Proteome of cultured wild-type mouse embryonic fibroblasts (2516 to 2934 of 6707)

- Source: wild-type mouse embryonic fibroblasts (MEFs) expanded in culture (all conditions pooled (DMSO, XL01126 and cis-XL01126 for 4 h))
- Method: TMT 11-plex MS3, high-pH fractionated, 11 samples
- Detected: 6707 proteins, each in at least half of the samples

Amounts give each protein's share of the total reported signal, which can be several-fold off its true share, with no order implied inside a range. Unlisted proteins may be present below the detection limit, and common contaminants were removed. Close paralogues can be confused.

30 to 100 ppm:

| Gene | Name |
| --- | --- |
| Abcb1b | ATP-dependent translocase ABCB1 |
| Abcc4 | ATP-binding cassette sub-family C member 4 |
| Abraxas2 | BRISC complex subunit Abraxas 2 |
| Acbd5 | Acyl-CoA-binding domain-containing protein 5 |
| Acp2 | Lysosomal acid phosphatase |
| Acsl3 | Fatty acid CoA ligase Acsl3 |
| Actl6a | Actin-like protein 6A |
| Actr1a | Alpha-centractin |
| Adam9 | Disintegrin and metalloproteinase domain-containing protein 9 |
| Add1 | Alpha-adducin |
| Adnp | Activity-dependent neuroprotector homeobox protein |
| Ado | 2-aminoethanethiol dioxygenase |
| Aga | N(4)-(beta-N-acetylglucosaminyl)-L-asparaginase |
| Agpat4 | 1-acyl-sn-glycerol-3-phosphate acyltransferase delta |
| Aida | Axin interactor, dorsalization-associated protein |
| Ak5 | Adenylate kinase isoenzyme 5 |
| Akt2 | RAC-beta serine/threonine-protein kinase |
| Aldh4a1 | Delta-1-pyrroline-5-carboxylate dehydrogenase, mitochondrial |
| Amot | Angiomotin |
| Ap3s1 | AP-3 complex subunit sigma-1 |
| Apbb1ip | Amyloid beta A4 precursor protein-binding family B member 1-interacting protein |
| Apip | Methylthioribulose-1-phosphate dehydratase |
| Arap1 | Arf-GAP with Rho-GAP domain, ANK repeat and PH domain-containing protein 1 |
| Arhgef25 | Rho guanine nucleotide exchange factor 25 |
| Arhgef5 | Rho guanine nucleotide exchange factor 5 |
| Arl1 | ADP-ribosylation factor-like protein 1 |
| Arpc1a | Actin-related protein 2/3 complex subunit 1A |
| Arpp19 | cAMP-regulated phosphoprotein 19 |
| Atad1 | Outer mitochondrial transmembrane helix translocase |
| Ate1 | Arginyl-tRNA--protein transferase 1 |
| Atg4b | Cysteine protease ATG4B |
| Atp2b4 | Plasma membrane calcium-transporting ATPase 4 |
| Atp7a | Copper-transporting ATPase 1 |
| Auh | Methylglutaconyl-CoA hydratase, mitochondrial |
| Axl | Tyrosine-protein kinase receptor UFO |
| B3glct | Beta-1,3-glucosyltransferase |
| Banf1 | Barrier-to-autointegration factor |
| Bltp3b | Bridge-like lipid transfer protein family member 3B |
| Bmp1 | Bone morphogenetic protein 1 |
| Bop1 | Ribosome biogenesis protein BOP1 |
| Bphl | Serine hydrolase BPHL |
| Brd4 | Bromodomain-containing protein 4 |
| Carmil1 | F-actin-uncapping protein LRRC16A |
| Casp6 | Caspase-6 |
| Cbx5 | Chromobox protein homolog 5 |
| Ccdc43 | Coiled-coil domain-containing protein 43 |
| Ccdc50 | Coiled-coil domain-containing protein 50 |
| Ccnd2 | G1/S-specific cyclin-D2 |
| Cd63 | CD63 antigen |
| Cdc27 | Cell division cycle protein 27 homolog |
| Cdc73 | Parafibromin |
| Cdh10 | Cadherin-10 |
| Cdk17 | Cyclin-dependent kinase 17 |
| Cdk5 | Cyclin-dependent kinase 5 |
| Cdk7 | Cyclin-dependent kinase 7 |
| Cebpz | CCAAT/enhancer-binding protein zeta |
| Cers5 | Ceramide synthase 5 |
| Chmp5 | Charged multivesicular body protein 5 |
| Chpf | Chondroitin sulfate synthase 2 |
| Chuk | Inhibitor of nuclear factor kappa-B kinase subunit alpha |
| Ciapin1 | Anamorsin |
| Clptm1 | Putative lipid scramblase CLPTM1 |
| Cmtr1 | Cap-specific mRNA (nucleoside-2'-O-)-methyltransferase 1 |
| Cnot2 | CCR4-NOT transcription complex subunit 2 |
| Cnot3 | CCR4-NOT transcription complex subunit 3 |
| Cnpy3 | Protein canopy homolog 3 |
| Cog5 | Conserved oligomeric Golgi complex subunit 5 |
| Cops7a | COP9 signalosome complex subunit 7a |
| Copz2 | Coatomer subunit zeta-2 |
| Cox6b1 | Cytochrome c oxidase subunit 6B1 |
| Cpd | Carboxypeptidase D |
| Cpped1 | Serine/threonine-protein phosphatase CPPED1 |
| Cpsf2 | Cleavage and polyadenylation specificity factor subunit 2 |
| Cr1l | Complement component receptor 1-like protein |
| Crat | Carnitine O-acetyltransferase |
| Crlf1 | Cytokine receptor-like factor 1 |
| Csad | Cysteine sulfinic acid decarboxylase |
| Csnk1d | Casein kinase I isoform delta |
| Csnk2b | Casein kinase II subunit beta |
| Cstf1 | Cleavage stimulation factor subunit 1 |
| Cstf2t | Cleavage stimulation factor subunit 2 tau variant |
| Ctbp1 | C-terminal-binding protein 1 |
| Ctif | CBP80/20-dependent translation initiation factor |
| Ctnnbl1 | Beta-catenin-like protein 1 |
| Ctr9 | RNA polymerase-associated protein CTR9 homolog |
| Cyb5b | Cytochrome b5 type B |
| Dcaf7 | DDB1- and CUL4-associated factor 7 |
| Dctn5 | Dynactin subunit 5 |
| Ddr2 | Discoidin domain-containing receptor 2 |
| Ddx24 | ATP-dependent RNA helicase DDX24 |
| Ddx50 | ATP-dependent RNA helicase DDX50 |
| Ddx54 | ATP-dependent RNA helicase DDX54 |
| Ddx56 | Probable ATP-dependent RNA helicase DDX56 |
| Dennd2b | DENN domain-containing protein 2B |
| Denr | Density-regulated protein |
| Dhx57 | Putative ATP-dependent RNA helicase DHX57 |
| Dip2a | Disco-interacting protein 2 homolog A |
| Dlgap5 | Disks large-associated protein 5 |
| Dnaaf5 | Dynein axonemal assembly factor 5 |
| Dnaja3 | DnaJ homolog subfamily A member 3, mitochondrial |
| Dnaja4 | DnaJ homolog subfamily A member 4 |
| Dnajc19 | Mitochondrial import inner membrane translocase subunit TIM14 |
| Dop1b | Protein DOP1B |
| Dpf2 | Zinc finger protein ubi-d4 |
| Dpm1 | Dolichol-phosphate mannosyltransferase subunit 1 |
| Dynlrb1 | Dynein light chain roadblock-type 1 |
| Dzip1l | Cilium assembly protein DZIP1L |
| Eci2 | Enoyl-CoA delta isomerase 2 |
| Ecm1 | Extracellular matrix protein 1 |
| Edem3 | ER degradation-enhancing alpha-mannosidase-like protein 3 |
| Eefsec | Selenocysteine-specific elongation factor |
| Efemp2 | EGF-containing fibulin-like extracellular matrix protein 2 |
| Eif1 | Eukaryotic translation initiation factor 1 |
| Eif2ak2 | Interferon-induced, double-stranded RNA-activated protein kinase |
| Eif2b5 | Translation initiation factor eIF2B subunit epsilon |
| Eloa | Elongin-A |
| Emc2 | ER membrane protein complex subunit 2 |
| Emc3 | ER membrane protein complex subunit 3 |
| Eml1 | Echinoderm microtubule-associated protein-like 1 |
| Ensa | Alpha-endosulfine |
| Eny2 | Transcription and mRNA export factor ENY2 |
| Ephb3 | Ephrin type-B receptor 3 |
| Epm2aip1 | EPM2A-interacting protein 1 |
| Exosc10 | Exosome complex component 10 |
| Ext2 | Exostosin-2 |
| Eya4 | Protein phosphatase EYA4 |
| F3 | Tissue factor |
| Fads1 | Acyl-CoA (8-3)-desaturase |
| Fez2 | Fasciculation and elongation protein zeta-2 |
| Frmd4a | FERM domain-containing protein 4A |
| Fyttd1 | UAP56-interacting factor |
| Gabarapl2 | Gamma-aminobutyric acid receptor-associated protein-like 2 |
| Gap43 | Neuromodulin |
| Gcc1 | GRIP and coiled-coil domain-containing protein 1 |
| Gclm | Glutamate--cysteine ligase regulatory subunit |
| Gfpt2 | Glutamine--fructose-6-phosphate aminotransferase [isomerizing] 2 |
| Git2 | ARF GTPase-activating protein GIT2 |
| Gla | Alpha-galactosidase A |
| Glyr1 | Cytokine-like nuclear factor N-PAC |
| Gng5 | Guanine nucleotide-binding protein G(I)/G(S)/G(O) subunit gamma-5 |
| Gnpda2 | Glucosamine-6-phosphate deaminase 2 |
| Gosr2 | Golgi SNAP receptor complex member 2 |
| Gpc1 | Glypican-1 |
| Gpr107 | Protein GPR107 |
| Gstz1 | Maleylacetoacetate isomerase |
| Gtf2f1 | General transcription factor IIF subunit 1 |
| Gtf2f2 | General transcription factor IIF subunit 2 |
| Gulp1 | PTB domain-containing engulfment adapter protein 1 |
| Hacd2 | Very-long-chain (3R)-3-hydroxyacyl-CoA dehydratase 2 |
| Hat1 | Histone acetyltransferase type B catalytic subunit |
| Hccs | Holocytochrome c-type synthase |
| Hdgfl2 | Hepatoma-derived growth factor-related protein 2 |
| Hdhd2 | Haloacid dehalogenase-like hydrolase domain-containing protein 2 |
| Heatr3 | HEAT repeat-containing protein 3 |
| Heatr5b | HEAT repeat-containing protein 5B |
| Herc2 | E3 ubiquitin-protein ligase HERC2 |
| Herc4 | Probable E3 ubiquitin-protein ligase HERC4 |
| Hfm1 | Probable ATP-dependent DNA helicase HFM1 |
| Hibch | 3-hydroxyisobutyryl-CoA hydrolase, mitochondrial |
| Hip1r | Huntingtin-interacting protein 1-related protein |
| Hmgn3 | High mobility group nucleosome-binding domain-containing protein 3 |
| Hsd17b11 | Estradiol 17-beta-dehydrogenase 11 |
| Hsd17b7 | 3-keto-steroid reductase/17-beta-hydroxysteroid dehydrogenase 7 |
| Hsdl2 | Hydroxysteroid dehydrogenase-like protein 2 |
| Iap | IgE-binding protein |
| Ifi211 | Interferon-activable protein 211 |
| Igbp1 | Immunoglobulin-binding protein 1 |
| Igfbp2 | Insulin-like growth factor-binding protein 2 |
| Ik | Protein Red |
| Ilkap | Integrin-linked kinase-associated serine/threonine phosphatase 2C |
| Ints3 | Integrator complex subunit 3 |
| Ipo11 | Importin-11 |
| Irgq | Immunity-related GTPase family Q protein |
| Itga2 | Integrin alpha-2 |
| Iws1 | Protein IWS1 homolog |
| Kalrn | Kalirin |
| Kctd10 | BTB/POZ domain-containing adapter for CUL3-mediated RhoA degradation protein 3 |
| Kgd4 | Alpha-ketoglutarate dehydrogenase component 4 |
| Kif11 | Kinesin-like protein KIF11 |
| Kif13a | Kinesin-like protein KIF13A |
| Kif16b | Kinesin-like protein KIF16B |
| Kif20b | Kinesin-like protein KIF20B |
| Kif3b | Kinesin-like protein KIF3B |
| Kpna4 | Importin subunit alpha-3 |
| Kras | GTPase KRas |
| Lamtor1 | Ragulator complex protein LAMTOR1 |
| Lamtor3 | Ragulator complex protein LAMTOR3 |
| Larp4 | La-related protein 4 |
| Ldlrap1 | Low density lipoprotein receptor adapter protein 1 |
| Lemd2 | LEM domain-containing protein 2 |
| Lims2 | LIM and senescent cell antigen-like-containing domain protein 2 |
| Lmcd1 | LIM and cysteine-rich domains protein 1 |
| Lmf2 | Lipase maturation factor 2 |
| Lnpk | Endoplasmic reticulum junction formation protein lunapark |
| Loxl2 | Lysyl oxidase homolog 2 |
| Lrch3 | DISP complex protein LRCH3 |
| Lrrc58 | Leucine-rich repeat-containing protein 58 |
| Lsm14a | Protein LSM14 homolog A |
| Ly75 | Lymphocyte antigen 75 |
| Lypla2 | Acyl-protein thioesterase 2 |
| Lzic | Protein LZIC |
| Mad1l1 | Mitotic spindle assembly checkpoint protein MAD1 |
| Man2c1 | Alpha-mannosidase 2C1 |
| Mat2b | Methionine adenosyltransferase 2 subunit beta |
| Mcat | Malonyl-CoA-acyl carrier protein transacylase, mitochondrial |
| Mettl13 | eEF1A lysine and N-terminal methyltransferase |
| Mettl26 | Methyltransferase-like 26 |
| Mfsd10 | Major facilitator superfamily domain-containing protein 10 |
| Micu1 | Calcium uptake protein 1, mitochondrial |
| Mix23 | Protein MIX23 |
| Mme | Neprilysin |
| Mocs3 | Adenylyltransferase and sulfurtransferase MOCS3 |
| Mre11 | Double-strand break repair protein MRE11 |
| Mrpl11 | Large ribosomal subunit protein uL11m |
| Mrpl21 | Large ribosomal subunit protein bL21m |
| Mrpl27 | Large ribosomal subunit protein bL27m |
| Mrpl39 | Large ribosomal subunit protein mL39 |
| Mrpl55 | Large ribosomal subunit protein mL55 |
| Mrps16 | Small ribosomal subunit protein bS16m |
| Mrps17 | Small ribosomal subunit protein uS17m |
| Mrps9 | Small ribosomal subunit protein uS9m |
| Mtx2 | Metaxin-2 |
| Mxra8 | Matrix remodeling-associated protein 8 |
| Myg1 | MYG1 exonuclease |
| Myo10 | Unconventional myosin-X |
| Naa35 | N-alpha-acetyltransferase 35, NatC auxiliary subunit |
| Nagk | N-acetyl-D-glucosamine kinase |
| Nbea | Neurobeachin |
| Ncbp1 | Nuclear cap-binding protein subunit 1 |
| Ncoa5 | Nuclear receptor coactivator 5 |
| Ncs1 | Neuronal calcium sensor 1 |
| Ndufa12 | NADH dehydrogenase [ubiquinone] 1 alpha subcomplex subunit 12 |
| Ndufa5 | NADH dehydrogenase [ubiquinone] 1 alpha subcomplex subunit 5 |
| Ndufa6 | NADH dehydrogenase [ubiquinone] 1 alpha subcomplex subunit 6 |
| Ndufa7 | NADH dehydrogenase [ubiquinone] 1 alpha subcomplex subunit 7 |
| Ndufb4 | NADH dehydrogenase [ubiquinone] 1 beta subcomplex subunit 4 |
| Ndufs4 | NADH dehydrogenase [ubiquinone] iron-sulfur protein 4, mitochondrial |
| Nherf1 | Na(+)/H(+) exchange regulatory cofactor NHE-RF1 |
| Nherf2 | Na(+)/H(+) exchange regulatory cofactor NHE-RF2 |
| Nmral1 | NmrA-like family domain-containing protein 1 |
| Noc2l | Nucleolar complex protein 2 homolog |
| Nol9 | Polynucleotide 5'-hydroxyl-kinase NOL9 |
| Nop14 | Nucleolar protein 14 |
| Nop53 | Ribosome biogenesis protein NOP53 |
| Npc1 | NPC intracellular cholesterol transporter 1 |
| Npepl1 | Probable aminopeptidase NPEPL1 |
| Nqo2 | Ribosyldihydronicotinamide dehydrogenase [quinone] |
| Nucks1 | Nuclear ubiquitous casein and cyclin-dependent kinase substrate 1 |
| Nudt5 | ADP-sugar pyrophosphatase |
| Numbl | Numb-like protein |
| Nup50 | Nuclear pore complex protein Nup50 |
| Nutf2 | Nuclear transport factor 2 |
| Ocrl | Inositol polyphosphate 5-phosphatase OCRL |
| Otud6b | Deubiquitinase OTUD6B |
| P4ha3 | Prolyl 4-hydroxylase subunit alpha-3 |
| Pacs1 | Phosphofurin acidic cluster sorting protein 1 |
| Paip1 | Polyadenylate-binding protein-interacting protein 1 |
| Pak1ip1 | p21-activated protein kinase-interacting protein 1 |
| Pbk | Lymphokine-activated killer T-cell-originated protein kinase |
| Pde12 | 2',5'-phosphodiesterase 12 |
| Pde4dip | Myomegalin |
| Pde5a | cGMP-specific 3',5'-cyclic phosphodiesterase |
| Pdxk | Pyridoxal kinase |
| Pdzd8 | PDZ domain-containing protein 8 |
| Pelp1 | Proline-, glutamic acid- and leucine-rich protein 1 |
| Pex14 | Peroxisomal membrane protein PEX14 |
| Pex5 | Peroxisomal targeting signal 1 receptor |
| Pfdn1 | Prefoldin subunit 1 |
| Phf5a | PHD finger-like domain-containing protein 5A |
| Pi4ka | Phosphatidylinositol 4-kinase alpha |
| Pigt | GPI-anchor transamidase component PIGT |
| Pik3c3 | Phosphatidylinositol 3-kinase catalytic subunit type 3 |
| Pik3r1 | Phosphatidylinositol 3-kinase regulatory subunit alpha |
| Pip4k2b | Phosphatidylinositol 5-phosphate 4-kinase type-2 beta |
| Pla2g15 | Lysosomal phospholipase A and acyltransferase |
| Plcg2 | 1-phosphatidylinositol 4,5-bisphosphate phosphodiesterase gamma-2 |
| Plekha2 | Pleckstrin homology domain-containing family A member 2 |
| Plscr3 | Phospholipid scramblase 3 |
| Pml | Protein PML |
| Pogz | Pogo transposable element with ZNF domain |
| Ppan | Suppressor of SWI4 1 homolog |
| Ppie | Peptidyl-prolyl cis-trans isomerase E |
| Ppp1r13l | RelA-associated inhibitor |
| Ppp4r2 | Serine/threonine-protein phosphatase 4 regulatory subunit 2 |
| Ppp4r3a | Serine/threonine-protein phosphatase 4 regulatory subunit 3A |
| Prim1 | DNA primase small subunit |
| Prps2 | Ribose-phosphate pyrophosphokinase 2 |
| Prrc2b | Protein PRRC2B |
| Prss23 | Serine protease 23 |
| Psmd9 | 26S proteasome non-ATPase regulatory subunit 9 |
| Psme3ip1 | PSME3-interacting protein |
| Psmg1 | Proteasome assembly chaperone 1 |
| Ptbp2 | Polypyrimidine tract-binding protein 2 |
| Ptbp3 | Polypyrimidine tract-binding protein 3 |
| Ptpn12 | Tyrosine-protein phosphatase non-receptor type 12 |
| Ptpn9 | Tyrosine-protein phosphatase non-receptor type 9 |
| Ptpra | Receptor-type tyrosine-protein phosphatase alpha |
| Ptprz1 | Receptor-type tyrosine-protein phosphatase zeta |
| Pus10 | tRNA pseudouridine synthase Pus10 |
| Pus7 | Pseudouridylate synthase 7 homolog |
| Qki | KH domain-containing RNA-binding protein QKI |
| Rab11fip5 | Rab11 family-interacting protein 5 |
| Rab34 | Ras-related protein Rab-34 |
| Rab3ip | Rab-3A-interacting protein |
| Rab4b | Ras-related protein Rab-4B |
| Ranbp9 | Ran-binding protein 9 |
| Rbm34 | RNA-binding protein 34 |
| Rbms2 | RNA-binding motif, single-stranded-interacting protein 2 |
| Rbsn | Rabenosyn-5 |
| Rcc1 | Regulator of chromosome condensation |
| Rfc1 | Replication factor C subunit 1 |
| Ric8a | Chaperone Ric-8A |
| Rint1 | RAD50-interacting protein 1 |
| Rpa2 | Replication protein A 32 kDa subunit |
| Rpap1 | RNA polymerase II-associated protein 1 |
| Rpl36 | Large ribosomal subunit protein eL36 |
| Rpl7l1 | Large ribosomal subunit protein uL30-like 1 |
| Rpp30 | Ribonuclease P protein subunit p30 |
| Rps6ka4 | Ribosomal protein S6 kinase alpha-4 |
| Rrp8 | Ribosomal RNA-processing protein 8 |
| RtcA | RNA 3'-terminal phosphate cyclase |
| Rufy1 | RUN and FYVE domain-containing protein 1 |
| Saal1 | Protein SAAL1 |
| Sardh | Sarcosine dehydrogenase, mitochondrial |
| Scarb2 | Lysosome membrane protein 2 |
| Sema7a | Semaphorin-7A |
| Setd2 | Histone-lysine N-methyltransferase SETD2 |
| Sh3d19 | SH3 domain-containing protein 19 |
| Sil1 | Nucleotide exchange factor SIL1 |
| Slc25a10 | Mitochondrial dicarboxylate carrier |
| Slc39a7 | Zinc transporter SLC39A7 |
| Slc7a5 | Large neutral amino acids transporter small subunit 1 |
| Smad2 | Mothers against decapentaplegic homolog 2 |
| Smap | Small acidic protein |
| Smndc1 | Survival of motor neuron-related-splicing factor 30 |
| Snf8 | Vacuolar-sorting protein SNF8 |
| Snrnp40 | U5 small nuclear ribonucleoprotein 40 kDa protein |
| Snrpd3 | Small nuclear ribonucleoprotein Sm D3 |
| Snrpe | Small nuclear ribonucleoprotein E |
| Sord | Sorbitol dehydrogenase |
| Spryd4 | SPRY domain-containing protein 4 |
| Srbd1 | S1 RNA-binding domain-containing protein 1 |
| Src | Proto-oncogene tyrosine-protein kinase Src |
| Srrm1 | Serine/arginine repetitive matrix protein 1 |
| Srsf9 | Serine/arginine-rich splicing factor 9 |
| Stag1 | Cohesin subunit SA-1 |
| Stk39 | STE20/SPS1-related proline-alanine-rich protein kinase |
| Strip1 | Striatin-interacting protein 1 |
| Strn4 | Striatin-4 |
| Stx7 | Syntaxin-7 |
| Stx8 | Syntaxin-8 |
| Supt6h | Transcription elongation factor SPT6 |
| Supv3l1 | ATP-dependent RNA helicase SUPV3L1, mitochondrial |
| Synj1 | Synaptojanin-1 |
| Tacc1 | Transforming acidic coiled-coil-containing protein 1 |
| Tars2 | Threonine--tRNA ligase, mitochondrial |
| Tbc1d10a | TBC1 domain family member 10A |
| Tbc1d13 | TBC1 domain family member 13 |
| Tbl1x | F-box-like/WD repeat-containing protein TBL1X |
| Thoc5 | THO complex subunit 5 homolog |
| Thumpd3 | tRNA (guanine(6)-N(2))-methyltransferase THUMP3 |
| Tial1 | Nucleolysin TIAR |
| Timm13 | Mitochondrial import inner membrane translocase subunit Tim13 |
| Timm9 | Mitochondrial import inner membrane translocase subunit Tim9 |
| Tmco1 | Calcium load-activated calcium channel |
| Tmed1 | Transmembrane emp24 domain-containing protein 1 |
| Tmem126a | Transmembrane protein 126A |
| Tmem263 | Transmembrane protein 263 |
| Tmsb10 | Thymosin beta-10 |
| Tnfaip8 | Tumor necrosis factor alpha-induced protein 8 |
| Tnpo2 | Transportin-2 |
| Tns2 | Tensin-2 |
| Tp53bp1 | TP53-binding protein 1 |
| Tram1 | Translocating chain-associated membrane protein 1 |
| Trappc11 | Trafficking protein particle complex subunit 11 |
| Trappc12 | Trafficking protein particle complex subunit 12 |
| Trappc4 | Trafficking protein particle complex subunit 4 |
| Trappc6b | Trafficking protein particle complex subunit 6B |
| Trip13 | Pachytene checkpoint protein 2 homolog |
| Trip4 | Activating signal cointegrator 1 |
| Tspan3 | Tetraspanin-3 |
| Ttc1 | Tetratricopeptide repeat protein 1 |
| Tuba4a | Tubulin alpha-4A chain |
| Tubgcp3 | Gamma-tubulin complex component 3 |
| Tut7 | Terminal uridylyltransferase 7 |
| Ube2c | Ubiquitin-conjugating enzyme E2 C |
| Ube2j1 | Ubiquitin-conjugating enzyme E2 J1 |
| Ube4a | Ubiquitin conjugation factor E4 A |
| Ubqln4 | Ubiquilin-4 |
| Ubr1 | E3 ubiquitin-protein ligase UBR1 |
| Ubxn7 | UBX domain-containing protein 7 |
| Uckl1 | Uridine-cytidine kinase-like 1 |
| Usp10 | Ubiquitin carboxyl-terminal hydrolase 10 |
| Usp34 | Ubiquitin carboxyl-terminal hydrolase 34 |
| Utp6 | U3 small nucleolar RNA-associated protein 6 homolog |
| Uvrag | UV radiation resistance-associated protein |
| Vamp5 | Vesicle-associated membrane protein 5 |
| Vcpip1 | Deubiquitinating protein VCPIP1 |
| Vps18 | Vacuolar protein sorting-associated protein 18 homolog |
| Vps28 | Vacuolar protein sorting-associated protein 28 homolog |
| Vps45 | Vacuolar protein sorting-associated protein 45 |
| Vps4a | Vacuolar protein sorting-associated protein 4A |
| Vps51 | Vacuolar protein sorting-associated protein 51 homolog |
| Washc1 | WASH complex subunit 1 |
| Wbp11 | WW domain-binding protein 11 |
| Wdr3 | WD repeat-containing protein 3 |
| Wdr37 | WD repeat-containing protein 37 |
| Wdr5 | WD repeat-containing protein 5 |
| Wdr7 | WD repeat-containing protein 7 |
| Wdr75 | WD repeat-containing protein 75 |
| Wdr82 | WD repeat-containing protein 82 |
| Xpo4 | Exportin-4 |
| Xrcc5 | X-ray repair cross-complementing protein 5 |
| Ylpm1 | YLP motif-containing protein 1 |
| Zc3h18 | Zinc finger CCCH domain-containing protein 18 |
| Zfhx3 | Zinc finger homeobox protein 3 |
| Znf330 | Zinc finger protein 330 |
| Znf622 | Cytoplasmic 60S subunit biogenesis factor ZNF622 |
| Znfx1 | NFX1-type zinc finger-containing protein 1 |